CHST7 (Carbohydrate sulfotransferase 7) in Homo sapiens

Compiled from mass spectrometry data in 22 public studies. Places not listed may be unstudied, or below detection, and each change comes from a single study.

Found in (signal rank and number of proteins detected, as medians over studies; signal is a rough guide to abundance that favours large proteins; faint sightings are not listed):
• lens capsule; #120 of 680 (2 studies)
• anterior lens capsule; #1800 of 5500 (1 study)
• skeletal muscle fibers; #1600 of 3200 (1 study)
• mature monocyte-derived dendritic cells; #2400 of 3800 (1 study)
• HepG2 cells; #4600 of 7200 (1 study)
• LM2 cells; #4900 of 7400 (1 study)
• SK-MEL-28 cells; #6200 of 11000 (1 study)
• 1321N1 cells; #6700 of 11000 (1 study)

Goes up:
• primary human intrahepatic cholangiocytes grown in culture; 0.3 µM Compound X (18 h) vs DMSO vehicle: 1.8x (n=3)
• human Huh7 hepatoma cells; 10 mM FAC vs untreated: 1.9x (n=4)
• proliferative early-passage human IMR90 lung fibroblasts; Inflachromene (5 days) vs untreated: 2.2x (n=3)
• proliferative early-passage human IMR90 lung fibroblasts; DMAG-17 (3 days) vs untreated: 2x (n=3)
• early-stage non-small cell lung cancer tumours; squamous cell carcinoma vs adenocarcinoma: 1.4x (n=32)
• conditioned medium of placenta-derived mesenchymal stromal cells from human donors; IL-1β priming vs unprimed: 2x (n=3)
• human ReNcell neural stem cells differentiated into neurons; day 3 vs day 0 of neuronal induction, 3D culture: 1.5x (n=2)
• human ReNcell neural stem cells differentiated into neurons; day 8 vs day 0 of neuronal induction, 3D culture: 1.7x (n=2)
• human ReNcell neural stem cells differentiated into neurons; day 18 vs day 0 of neuronal induction, 3D culture: 2.3x (n=2)
• human RPE1 cells arrested in G1 with palbociclib; palbociclib 6 days vs 2 days: 1.5x (n=3)
• human SU-DHL-6 diffuse large B cell lymphoma cells; EZH2 inhibitor vs DMSO: 2x (n=4)
• human SU-DHL-6 diffuse large B cell lymphoma cells; DOT1L inhibitor plus EZH2 inhibitor vs DMSO: 1.8x (n=4)

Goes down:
• embryoid bodies differentiated from human HS980 embryonic stem cells vs human HS980 embryonic stem cells; embryoid body differentiation vs undifferentiated stem cells: 1.4x (n=3)
• human HCT-116 colon cancer cells; CB039 (24 h) vs DMSO: 1.7x (n=4)
• human HCT116 cells with auxin-inducible degron-tagged UPF1; auxin-induced UPF1 depletion (15 h) vs DMSO: 1.6x (n=5)
• human KOLF2.1J iPSCs differentiated into neurons in culture; day 3 of neuronal differentiation vs undifferentiated iPSCs: 6.6x (n=5)
• human KOLF2.1J iPSCs differentiated into neurons in culture; day 7 of neuronal differentiation vs undifferentiated iPSCs: quantified only in day 0 (n=5)
• human KOLF2.1J iPSCs differentiated into neurons in culture; day 10 of neuronal differentiation vs undifferentiated iPSCs: quantified only in day 0 (n=5)
• human KOLF2.1J iPSCs differentiated into neurons in culture; day 14 of neuronal differentiation vs undifferentiated iPSCs: quantified only in day 0 (n=5)
• human PC3 cells; compound T (48 h) vs DMSO: 2.9x (n=3)
• human U251 glioblastoma cells under continuous temozolomide treatment; temozolomide for 3 days vs untreated: 1.7x (n=5)
• human U251 glioblastoma cells under continuous temozolomide treatment; temozolomide for 6 days vs untreated: 2.1x (n=5)
• human U251 glioblastoma cells under continuous temozolomide treatment; temozolomide for 10 days vs untreated: 1.8x (n=5)
• human U251 glioblastoma cells under continuous temozolomide treatment; temozolomide for 21 days vs untreated: 2.1x (n=5)